PDI-14 Protein disulfide-isomerase, Plasmodium falciparum

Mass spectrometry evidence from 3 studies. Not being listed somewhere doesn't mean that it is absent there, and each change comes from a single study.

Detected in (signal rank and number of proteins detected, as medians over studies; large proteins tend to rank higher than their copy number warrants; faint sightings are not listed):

- ookinetes; #760 of 1400 (1 study)
- gametocytes; #1000 of 2400 (1 study)

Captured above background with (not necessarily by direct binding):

- anti-HA pull-downs from WM382-arrested Plasmodium falciparum schizonts | Rh5 prodomain-HA pull-down vs untagged 3D7 control, no crosslinker | 3.6-fold (n=3)